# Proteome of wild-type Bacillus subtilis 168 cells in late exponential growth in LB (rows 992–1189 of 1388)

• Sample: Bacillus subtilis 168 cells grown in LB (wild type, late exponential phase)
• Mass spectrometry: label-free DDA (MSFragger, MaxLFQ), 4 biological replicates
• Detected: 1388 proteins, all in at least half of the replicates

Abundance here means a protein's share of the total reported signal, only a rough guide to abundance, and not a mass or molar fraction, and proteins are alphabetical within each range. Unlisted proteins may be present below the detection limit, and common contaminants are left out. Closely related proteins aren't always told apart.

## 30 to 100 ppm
accB (Biotin carboxyl carrier protein of acetyl-CoA carboxylase); alr1 (Alanine racemase 1); alsT (Amino-acid carrier protein AlsT); argG (Argininosuccinate synthase); aroH (Chorismate mutase AroH); bacG (NADPH-dependent reductase BacG); bceR (Sensory transduction protein BceR); bshB2 (Probable N-acetyl-alpha-D-glucosaminyl L-malate deacetylase 2); buk (Probable butyrate kinase); ccdB (Protein CcdB); cdaR (CdaA regulatory protein CdaR); cdd (Cytidine deaminase); citT (Transcriptional regulatory protein CitT); coaE (Dephospho-CoA kinase); cotW (Spore coat protein W); cspC (Cold shock protein CspC); cutJ (Copper transport protein CutJ); cwlO (Peptidoglycan DL-endopeptidase CwlO); cysJ (Sulfite reductase [NADPH] flavoprotein alpha-component).
dfrA (Dihydrofolate reductase); dgk (Deoxyguanosine kinase); dhbE (2,3-dihydroxybenzoate-AMP ligase); dltB (Teichoic acid D-alanyltransferase); dynA (Dynamin-like protein A); ecsA (ABC-type transporter ATP-binding protein EcsA); efeB (Deferrochelatase); exoA (Exodeoxyribonuclease); fadB (Probable enoyl-CoA hydratase); fapR (Transcription factor FapR); fbp (Fructose-1,6-bisphosphatase class 3); fhuC (Iron(3+)-hydroxamate import ATP-binding protein FhuC); fliG (Flagellar motor switch protein FliG); fliH (Probable flagellar assembly protein FliH); fliY (Flagellar motor switch phosphatase FliY); folC (Dihydrofolate synthase/folylpolyglutamate synthase); fra (Intracellular iron chaperone frataxin); galM (Aldose 1-epimerase); galT (Galactose-1-phosphate uridylyltransferase).
gamP (PTS system glucosamine-specific EIICBA component); gbsR (HTH-type transcriptional repressor GbsR); glcT (PtsGHI operon antiterminator); gltC (Transcriptional dual regulator GltC); glvA (Maltose-6'-phosphate glucosidase); guaC (GMP reductase); hflX (GTPase HflX); holB (DNA polymerase III subunit delta'); htrB (Serine protease Do-like HtrB); hutI (Imidazolonepropionase); hutU (Urocanate hydratase); iolB (5-deoxy-glucuronate isomerase); iolC (5-dehydro-2-deoxygluconokinase); iolD (3D-(3,5/4)-trihydroxycyclohexane-1,2-dione hydrolase); ispD (2-C-methyl-D-erythritol 4-phosphate cytidylyltransferase); katE (Catalase-2); katX (Catalase X); kduI (4-deoxy-L-threo-5-hexosulose-uronate ketol-isomerase); khpA (RNA-binding protein KhpA).
khpB (RNA-binding protein KhpB); leuB (3-isopropylmalate dehydrogenase); lrpC (HTH-type transcriptional regulator LrpC); lytG (Exo-glucosaminidase LytG); lytT (Sensory transduction protein LytT); mdtR (HTH-type transcriptional repressor MdtR); menF (Isochorismate synthase MenF); menG (Demethylmenaquinone methyltransferase); metE (5-methyltetrahydropteroyltriglutamate--homocysteine methyltransferase); mfd (Transcription-repair-coupling factor); mltG (Endolytic murein transglycosylase); mnmE (tRNA modification GTPase MnmE); mnmM (tRNA (mnm(5)s(2)U34)-methyltransferase); moaA (GTP 3',8-cyclase); moaE (Molybdopterin synthase catalytic subunit); motB (Motility protein B); mreBH (Cell shape-determining protein MreBH); mrnC (Mini-ribonuclease 3); mtlD (Mannitol-1-phosphate 5-dehydrogenase).
mtnU (2-oxoglutaramate amidase); murQ (N-acetylmuramic acid 6-phosphate etherase); namA (NADPH dehydrogenase); nap (Uncharacterized carboxylesterase nap); nin (DNA-entry nuclease inhibitor); oppB (Oligopeptide transport system permease protein OppB); oxdC (Oxalate decarboxylase OxdC); pabA (Aminodeoxychorismate/anthranilate synthase component 2); padR (Negative transcriptional regulator PadR); panD (Aspartate 1-decarboxylase); pbpB (Penicillin-binding protein 2B); pbpX (Putative penicillin-binding protein PbpX); pcp (Pyrrolidone-carboxylate peptidase); pgpH (Cyclic-di-AMP phosphodiesterase PgpH); prmA (Ribosomal protein L11 methyltransferase); proB (Glutamate 5-kinase 1); purF (Amidophosphoribosyltransferase); purS (Phosphoribosylformylglycinamidine synthase subunit PurS); pxpA (5-oxoprolinase subunit A).
queD (6-carboxy-5,6,7,8-tetrahydropterin synthase); rapG (Regulatory protein RapG); rex (Redox-sensing transcriptional repressor Rex); rghR (HTH-type transcriptional repressor RghR); rlmH (Ribosomal RNA large subunit methyltransferase H); rnhB (Ribonuclease HII); rnhC (Ribonuclease HIII); rsgA (Small ribosomal subunit biogenesis GTPase RsgA); rsiW (Anti-sigma-W factor RsiW); rsmE (Ribosomal RNA small subunit methyltransferase E); rsmI (Ribosomal RNA small subunit methyltransferase I); ruvA (Holliday junction branch migration complex subunit RuvA); ruvB (Holliday junction branch migration complex subunit RuvB); sacP (PTS system sucrose-specific EIIBC component); sigX (ECF RNA polymerase sigma factor SigX); sipT (Signal peptidase I T); slrA (Transcriptional regulator SlrA); smpB (SsrA-binding protein); spo0F (Sporulation initiation phosphotransferase F).
tagH (Teichoic acids export ATP-binding protein TagH); tcyP (L-cystine uptake protein TcyP); tdh (L-threonine 3-dehydrogenase); tdk (Thymidine kinase); thiM (Hydroxyethylthiazole kinase); tlpB (Methyl-accepting chemotaxis protein TlpB); treR (HTH-type transcriptional regulator TreR); truB (tRNA pseudouridine synthase B); tyrA (Prephenate dehydrogenase); ugtP (Processive diacylglycerol beta-glucosyltransferase); uvrB (UvrABC system protein B); whiA (Probable cell division protein WhiA); yabN (Uncharacterized protein YabN); yacD (Putative peptidyl-prolyl cis-trans isomerase YacD); ybfF (Uncharacterized protein YbfF); ybxB (Uncharacterized protein YbxB); ybyB (Uncharacterized protein YbyB); yclP (Petrobactin import ATP-binding protein YclP); ycsE (5-amino-6-(5-phospho-D-ribitylamino)uracil phosphatase YcsE).
ydbP (Thioredoxin-like protein YdbP); ydfG (Uncharacterized protein YdfG); ydgI (Putative NAD(P)H nitroreductase YdgI); ydhC (Uncharacterized HTH-type transcriptional regulator YdhC); ydhK (Uncharacterized protein YdhK); ydiF (Putative ATP-binding protein YdiF); ydiP (Type II methyltransferase M2.BsuMI); ydjG (Uncharacterized protein YdjG); ydjH (UPF0603 protein YdjH); ydjP (AB hydrolase superfamily protein YdjP); yeaA (Uncharacterized protein YeaA); yflK (Uncharacterized protein YflK); yfmS (Putative sensory transducer protein YfmS); yhbE (Uncharacterized protein YhbE); yheB (UPF0754 membrane protein YheB); yhfP (Putative quinone oxidoreductase YhfP); yjhA (Uncharacterized lipoprotein YjhA); ykuU (Putative peroxiredoxin YkuU); ylaN (UPF0358 protein YlaN).
ylbP (Uncharacterized N-acetyltransferase YlbP); ymaD (Uncharacterized protein YmaD); ymfC (Uncharacterized HTH-type transcriptional regulator YmfC); ynbB (Uncharacterized protein YnbB); yneP (Putative acyl-CoA thioesterase YneP); yocD (Putative carboxypeptidase YocD); yopQ (SPbeta prophage-derived uncharacterized protein YopQ); yosP (SPbeta prophage-derived ribonucleoside-diphosphate reductase subunit beta); ypoP (Uncharacterized HTH-type transcriptional regulator YpoP); ypvA (Probable ATP-dependent helicase YpvA); yqcF (Immunity protein YqcF); yqfB (Membrane protein YqfB); yqxC (Putative rRNA methyltransferase YqxC); yrhF (Uncharacterized protein YrhF); yrkA (UPF0053 protein YrkA); ysdB (Sigma-w pathway protein YsdB); ysmB (Uncharacterized HTH-type transcriptional regulator YsmB); ysnB (Probable metallophosphoesterase YsnB); ytbE (Uncharacterized oxidoreductase YtbE).
ytfJ (Uncharacterized spore protein YtfJ); ytfP (Uncharacterized protein YtfP); ytpP (Thioredoxin-like protein YtpP); ytzB (Uncharacterized protein YtzB); yueE (Putative phosphohydrolase YueE); yueF (Putative transport protein YueF); yutF (5'-nucleotidase YutF); yutI (Putative nitrogen fixation protein YutI); yutK (Uncharacterized transporter YutK); yvaG (Uncharacterized oxidoreductase YvaG); yvbK (Uncharacterized N-acetyltransferase YvbK); yvdT (Uncharacterized HTH-type transcriptional regulator YvdT); yvrP (Putative efflux system protein YvrP); yvyE (IMPACT family member YvyE); yvyI (Putative mannose-6-phosphate isomerase YvyI); ywbD (Putative ribosomal RNA large subunit methyltransferase YwbD); ywgA (Uncharacterized protein YwgA); ywjA (Uncharacterized ABC transporter ATP-binding protein YwjA); ywqD (Tyrosine-protein kinase YwqD).
yxeM (Probable amino-acid-binding protein YxeM); yxjI (Uncharacterized protein YxjI); yybB (Probable metallo-hydrolase YybB); zapA (Cell division protein ZapA); znuA (High-affinity zinc uptake system protein ZnuA); znuC (High-affinity zinc uptake system ATP-binding protein ZnuC).

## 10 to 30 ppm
yesJ (Uncharacterized N-acetyltransferase YesJ); yitI (Uncharacterized N-acetyltransferase YitI).